== PC 17:0_20:1 ==

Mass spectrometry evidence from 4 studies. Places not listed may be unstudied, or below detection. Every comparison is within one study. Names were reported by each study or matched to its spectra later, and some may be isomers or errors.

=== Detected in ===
• skeletal muscle (Danio rerio); 1 study
• bone (Homo sapiens); 1 study
• liver (Mus musculus); 1 study
• cultured cells (Mycoplasma mycoides); 1 study